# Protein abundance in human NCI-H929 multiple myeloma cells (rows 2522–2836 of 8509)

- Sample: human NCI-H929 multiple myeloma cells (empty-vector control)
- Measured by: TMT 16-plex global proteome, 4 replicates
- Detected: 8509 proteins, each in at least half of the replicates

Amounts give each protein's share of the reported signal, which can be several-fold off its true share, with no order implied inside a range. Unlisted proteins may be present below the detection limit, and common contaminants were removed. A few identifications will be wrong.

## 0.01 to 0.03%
L-aminoadipate-semialdehyde dehydrogenase-phosphopantetheinyl transferase (AASDHPPT); ATP-binding cassette sub-family B member 6 (ABCB6); Acyl-coenzyme A thioesterase 8 (ACOT8); Peroxisomal acyl-coenzyme A oxidase 1 (ACOX1); Lysosomal acid phosphatase (ACP2); Disintegrin and metalloproteinase domain-containing protein 17 (ADAM17); ATPase family gene 2 protein homolog B (AFG2B); Arf-GAP with GTPase, ANK repeat and PH domain-containing protein 2 (AGAP2); Aminoacyl tRNA synthase complex-interacting multifunctional protein 2 (AIMP2); Aldehyde dehydrogenase family 16 member A1 (ALDH16A1); Aldehyde dehydrogenase, mitochondrial (ALDH2); Anoctamin-6 (ANO6); Adenomatous polyposis coli protein (APC); DCC-interacting protein 13-alpha (APPL1); ADP-ribosylation factor 6 (ARF6); Rho GTPase-activating protein 18 (ARHGAP18); Rho guanine nucleotide exchange factor 11 (ARHGEF11); Armadillo repeat-containing X-linked protein 3 (ARMCX3); Actin-related protein 2/3 complex subunit 2 (ARPC2); Probable bifunctional dTTP/UTP pyrophosphatase/methyltransferase protein (ASMTL); Methylglutaconyl-CoA hydratase, mitochondrial (AUH); BAG family molecular chaperone regulator 5 (BAG5); Polycomb complex protein BMI-1 (BMI1); 3'(2'),5'-bisphosphate nucleotidase 1 (BPNT1); Bromodomain-containing protein 1 (BRD1); Peregrin (BRPF1); BSD domain-containing protein 1 (BSDC1).
Mitotic checkpoint serine/threonine-protein kinase BUB1 beta (BUB1B); BUD13 homolog (BUD13); eIF5-mimic protein 2 (BZW1); Calcium-binding and coiled-coil domain-containing protein 1 (CALCOCO1); Calpain small subunit 1 (CAPNS1); Coiled-coil domain-containing protein 186 (CCDC186); Coiled-coil domain-containing protein 22 (CCDC22); Cyclin-T1 (CCNT1); CD2 antigen cytoplasmic tail-binding protein 2 (CD2BP2); Serine/threonine-protein kinase MRCK beta (CDC42BPB); Cyclin-dependent kinase 13 (CDK13); Mitochondrial tRNA methylthiotransferase CDK5RAP1 (CDK5RAP1); Chromodomain Y-like protein (CDYL); Craniofacial development protein 1 (CFDP1); Protein CIP2A (CIP2A); Methylosome subunit pICln (CLNS1A); Clusterin (CLU); Protein canopy homolog 3 (CNPY3); Catechol O-methyltransferase domain-containing protein 1 (COMTD1); Coatomer subunit epsilon (COPE); Cytochrome c oxidase subunit 6B1 (COX6B1); Copine-1 (CPNE1); Cleavage and polyadenylation specificity factor subunit 3 (CPSF3); Cleavage and polyadenylation specificity factor subunit 4 (CPSF4); CREB-binding protein (CREBBP); CREB-regulated transcription coactivator 2 (CRTC2); Tyrosine-protein kinase CSK (CSK).
Cytoplasmic tRNA 2-thiolation protein 2 (CTU2); Cullin-4A (CUL4A); Uncharacterized protein CXorf38 (CXorf38); Cytochrome P450 20A1 (CYP20A1); Dystroglycan 1 (DAG1); Lariat debranching enzyme (DBR1); DDB1- and CUL4-associated factor 13 (DCAF13); ATP-dependent RNA helicase DDX50 (DDX50); C-myc promoter-binding protein (DENND4A); Dihydrofolate reductase (DHFR); Dehydrogenase/reductase SDR family member 7B (DHRS7B); ATP-dependent RNA helicase DHX33 (DHX33); DIS3-like exonuclease 1 (DIS3L); Disks large-associated protein 4 (DLGAP4); DnaJ homolog subfamily C member 10 (DNAJC10); DnaJ homolog subfamily C member 9 (DNAJC9); Dedicator of cytokinesis protein 7 (DOCK7); Zinc finger protein ubi-d4 (DPF2); Dual specificity protein phosphatase 12 (DUSP12); Histone-lysine N-methyltransferase EHMT2 (EHMT2); Eukaryotic translation initiation factor 4H (EIF4H); ELAV-like protein 1 (ELAVL1); RNA polymerase II elongation factor ELL (ELL); Elongin-C (ELOC); Very long chain fatty acid elongase 1 (ELOVL1); ER membrane protein complex subunit 3 (EMC3); General transcription and DNA repair factor IIH helicase/translocase subunit XPB (ERCC3).
DNA repair endonuclease XPF (ERCC4); Endoplasmic reticulum-Golgi intermediate compartment protein 1 (ERGIC1); Serine/threonine-protein kinase/endoribonuclease IRE1 (ERN1); Exosome complex component RRP40 (EXOSC3); Serine protease FAM111B (FAM111B); Soluble lamin-associated protein of 75 kDa (FAM169A); Protein FAM91A1 (FAM91A1); Protein FAM98C (FAM98C); UAP56-interacting factor (FYTTD1); GRB2-associated-binding protein 1 (GAB1); GA-binding protein alpha chain (GABPA); N-acetylgalactosaminyltransferase 7 (GALNT7); ADP-ribosylation factor-binding protein GGA2 (GGA2); Glycerol kinase (GK/GK3); Golgi-associated plant pathogenesis-related protein 1 (GLIPR2); Glutaredoxin-3 (GLRX3); Glucosamine-6-phosphate deaminase 2 (GNPDA2); Glycerol-3-phosphate dehydrogenase, mitochondrial (GPD2); Glutathione peroxidase 1 (GPX1); GrpE protein homolog 1, mitochondrial (GRPEL1); Glutathione reductase, mitochondrial (GSR); General transcription factor 3C polypeptide 3 (GTF3C3); Beta-glucuronidase (GUSB); Histone H2B type 1-C/E/F/G/I (H2BC4/H2BC12/H2BC12L); Probable E3 ubiquitin-protein ligase HECTD4 (HECTD4); Lymphoid-specific helicase (HELLS); Beta-hexosaminidase subunit alpha (HEXA).
HLA class I histocompatibility antigen, alpha chain E (HLA-E); High mobility group nucleosome-binding domain-containing protein 4 (HMGN4); Protein Hook homolog 1 (HOOK1); Estradiol 17-beta-dehydrogenase 11 (HSD17B11); Heat shock-related 70 kDa protein 2 (HSPA2); Iron-sulfur cluster assembly factor IBA57, mitochondrial (IBA57); Inhibitor of Bruton tyrosine kinase (IBTK); Interferon-induced 35 kDa protein (IFI35); Interferon-induced helicase C domain-containing protein 1 (IFIH1); Insulin-like growth factor 1 receptor (IGF1R); Immunoglobulin superfamily member 8 (IGSF8); NF-kappa-B essential modulator (IKBKG); Integrin-linked kinase-associated serine/threonine phosphatase 2C (ILKAP); U3 small nucleolar ribonucleoprotein protein IMP3 (IMP3); Inosine-5'-monophosphate dehydrogenase 1 (IMPDH1); Chromatin-remodeling ATPase INO80 (INO80); Integrator complex subunit 2 (INTS2); Interferon regulatory factor 2-binding protein 2 (IRF2BP2); Tyrosine-protein kinase JAK3 (JAK3); Lysine-specific demethylase 5B (KDM5B); Uncharacterized protein KIAA0513 (KIAA0513); Kinesin-like protein KIF20A (KIF20A); Kinesin-like protein KIF3B (KIF3B); DNA/RNA-binding protein KIN17 (KIN); Kinetochore-associated protein 1 (KNTC1); Importin subunit alpha-1 (KPNA2); Endoribonuclease LACTB2 (LACTB2).
LanC-like protein 2 (LANCL2); Delta(14)-sterol reductase LBR (LBR); Ligand-dependent corepressor (LCOR); RNA polymerase-associated protein LEO1 (LEO1); Galectin-3 (LGALS3); Protein lin-54 homolog (LIN54); Vesicular integral-membrane protein VIP36 (LMAN2); Serine/threonine-protein kinase LMTK2 (LMTK2); Leucine-rich repeat-containing protein 57 (LRRC57); Acyl-protein thioesterase 2 (LYPLA2); MAP kinase-activating death domain protein (MADD); Melanoma-associated antigen D1 (MAGED1); Mitogen-activated protein kinase kinase kinase 4 (MAP3K4); Mitogen-activated protein kinase kinase kinase kinase 1 (MAP4K1); MAP7 domain-containing protein 1 (MAP7D1); Mitogen-activated protein kinase 14 (MAPK14); Methionine--tRNA ligase, mitochondrial (MARS2); Methyl-CpG-binding domain protein 4 (MBD4); Microfibrillar-associated protein 1 (MFAP1); Mitochondrial fission factor (MFF); Mitofusin-2 (MFN2); MICAL-like protein 1 (MICALL1); Protein MIX23 (MIX23); MOB kinase activator 3A (MOB3A); DNA-3-methyladenine glycosylase (MPG); Methylthioribose-1-phosphate isomerase (MRI1); Large ribosomal subunit protein bL21m (MRPL21).
Small ribosomal subunit protein mS23 (MRPS23); Large ribosomal subunit protein mL65 (MRPS30); Cytochrome c oxidase subunit 2 (MT-CO2); Myotubularin (MTM1); 5-taurinomethyluridine-[tRNA] synthase subunit MTO1, mitochondrial (MTO1); Diphosphomevalonate decarboxylase (MVD); N-alpha-acetyltransferase 16, NatA auxiliary subunit (NAA16); Nucleus accumbens-associated protein 1 (NACC1); Alpha-N-acetylglucosaminidase (NAGLU); Neutral cholesterol ester hydrolase 1 (NCEH1); Nucleoporin NDC1 (NDC1); Protein NDRG3 (NDRG3); Negative elongation factor C/D (NELFCD); Neudesin (NENF); Cysteine desulfurase (NFS1); NIF3-like protein 1 (NIF3L1); Cancer-related nucleoside-triphosphatase (NTPCR); Nuclear transport factor 2 (NUTF2); OTU domain-containing protein 4 (OTUD4); Choline-phosphate cytidylyltransferase A (PCYT1A); Peroxisomal membrane protein PEX14 (PEX14); Peroxisomal biogenesis factor 3 (PEX3); Lysine-specific demethylase PHF2 (PHF2); PIN2/TERF1-interacting telomerase inhibitor 1 (PINX1); Phosphatidylinositol transfer protein alpha isoform (PITPNA); Perilipin-2 (PLIN2); Plexin-C1 (PLXNC1).
DNA polymerase alpha subunit B (POLA2); Polymerase delta-interacting protein 3 (POLDIP3); DNA-directed RNA polymerase II subunit RPB3 (POLR2C); DNA-directed RNA polymerase III subunit RPC4 (POLR3D); Protein phosphatase methylesterase 1 (PPME1); Neurabin-2 (PPP1R9B); Serine/threonine-protein phosphatase 4 regulatory subunit 3A (PPP4R3A); Palmitoyl-protein thioesterase 1 (PPT1); PR domain zinc finger protein 2 (PRDM2); cAMP-dependent protein kinase type I-alpha regulatory subunit (PRKAR1A); Protein kinase C iota type (PRKCI); Receptor-type tyrosine-protein phosphatase gamma (PTPRG); Ras-related protein Rab-18 (RAB18); Ras-related protein Rab-5B (RAB5B); Rab GTPase-binding effector protein 2 (RABEP2); Rab-like protein 6 (RABL6); RAF proto-oncogene serine/threonine-protein kinase (RAF1); Ras GTPase-activating protein 3 (RASA3); RCC1-like G exchanging factor-like protein (RCC1L); RNA 3'-terminal phosphate cyclase-like protein (RCL1); Reticulocalbin-2 (RCN2); REST corepressor 3 (RCOR3); Transcription factor p65 (RELA); RalBP1-associated Eps domain-containing protein 1 (REPS1); Regulator of G-protein signaling 14 (RGS14); Ribonuclease H2 subunit A (RNASEH2A); Large ribosomal subunit protein eL22 (RPL22).
Large ribosomal subunit protein uL15 (RPL27A); Large ribosomal subunit protein uL29 (RPL35); Small ribosomal subunit protein eS12 (RPS12); Small ribosomal subunit protein eS17 (RPS17); Lysine-specific demethylase 9 (RSBN1); Replication termination factor 2 (RTF2); RUS family member 1 (RUSF1); NAD(+) hydrolase SARM1 (SARM1); Lysosome membrane protein 2 (SCARB2); Selenide, water dikinase 1 (SEPHS1); Neuronal-specific septin-3 (SEPTIN3); Small glutamine-rich tetratricopeptide repeat-containing protein alpha (SGTA); SH3 and PX domain-containing protein 2A (SH3PXD2A); Superkiller complex protein 8 (SKIC8); SLAIN motif-containing protein 2 (SLAIN2); Solute carrier family 12 member 4 (SLC12A4); Long-chain fatty acid transport protein 1 (SLC27A1); Acetyl-coenzyme A transporter 1 (SLC33A1); Nonsense-mediated mRNA decay factor SMG7 (SMG7); U2 small nuclear ribonucleoprotein A' (SNRPA1); Splicing regulatory glutamine/lysine-rich protein 1 (SREK1); Signal recognition particle receptor subunit beta (SRPRB); Serine/arginine-rich splicing factor 11 (SRSF11); Serine/arginine-rich splicing factor 7 (SRSF7); Cohesin subunit SA-1 (STAG1); STE20/SPS1-related proline-alanine-rich protein kinase (STK39); Stathmin (STMN1).
Syntaxin-18 (STX18); Surfeit locus protein 6 (SURF6); Polycomb protein SUZ12 (SUZ12); Threonine--tRNA ligase 2, cytoplasmic (TARS3); Deoxyribonuclease TATDN1 (TATDN1); TBC1 domain family member 4 (TBC1D4); Tubulin-specific chaperone D (TBCD); Tyrosyl-DNA phosphodiesterase 1 (TDP1); Transcription factor A, mitochondrial (TFAM); THO complex subunit 5 (THOC5); THO complex subunit 6 (THOC6); Thymocyte nuclear protein 1 (THYN1); Transmembrane and coiled-coil domain protein 3 (TMCC3); Transmembrane protein 131 (TMEM131); Tumor necrosis factor receptor superfamily member 17 (TNFRSF17); Mitochondrial import receptor subunit TOM22 homolog (TOMM22); Tripeptidyl-peptidase 1 (TPP1); Trafficking protein particle complex subunit 9 (TRAPPC9); TSC22 domain family protein 4 (TSC22D4); Tumor susceptibility gene 101 protein (TSG101); Transcription termination factor 2 (TTF2); Thioredoxin (TXN); E3 ubiquitin-protein ligase UBR3 (UBR3); Ubiquitin carboxyl-terminal hydrolase 13 (USP13); Protein VAC14 homolog (VAC14); Vacuolar protein sorting-associated protein 37B (VPS37B); Vacuolar protein sorting-associated protein 53 homolog (VPS53).
WD repeat-containing protein 37 (WDR37); WD repeat-containing protein 46 (WDR46); WD repeat-containing protein 91 (WDR91); Zinc finger C3HC-type protein 1 (ZC3HC1); Zinc finger MYM-type protein 2 (ZMYM2); Zinc finger MYM-type protein 3 (ZMYM3); Zinc finger protein 407 (ZNF407); Zinc finger protein 512 (ZNF512); Zinc finger protein 574 (ZNF574); Box C/D snoRNA protein 1 (ZNHIT6).

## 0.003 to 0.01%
Low molecular weight phosphotyrosine protein phosphatase (ACP1); A-kinase anchor protein 17A (AKAP17A); Aldehyde dehydrogenase family 3 member A2 (ALDH3A2); tRNA (carboxymethyluridine(34)-5-O)-methyltransferase ALKBH8 (ALKBH8); Phospholipid-transporting ATPase IF (ATP11B); BMP-2-inducible protein kinase (BMP2K); Cyclin-K (CCNK); Cyclin-dependent kinase 4 inhibitor C (CDKN2C); Cingulin (CGN); ATP-dependent RNA helicase DHX8 (DHX8); Dedicator of cytokinesis protein 11 (DOCK11); Zinc finger protein DPF3 (DPF3); Serine protease FAM111A (FAM111A); Focadhesin (FOCAD); Beta-adrenergic receptor kinase 1 (GRK2); Histone H3-7 (H3-7); Porphobilinogen deaminase (HMBS).
Non-histone chromosomal protein HMG-14 (HMGN1); Hydroxysteroid dehydrogenase-like protein 2 (HSDL2); La-related protein 1B (LARP1B); Melanoma-associated antigen 4 (MAGEA4); Protein mago nashi homolog 2 (MAGOHB); Muskelin (MKLN1); S-methyl-5'-thioadenosine phosphorylase (MTAP); Myeloid differentiation primary response protein MyD88 (MYD88); Nuclear transcription factor Y subunit alpha (NFYA); Origin recognition complex subunit 2 (ORC2); DNA polymerase delta subunit 3 (POLD3); DNA-directed RNA polymerase III subunit RPC3 (POLR3C); Transcription initiation factor TFIID subunit 9 (TAF9); Thymidine kinase, cytosolic (TK1); Thioredoxin-related transmembrane protein 2 (TMX2); Tubulin alpha-1C chain (TUBA1C); WW domain-containing adapter protein with coiled-coil (WAC).
Zinc finger and BTB domain-containing protein 21 (ZBTB21).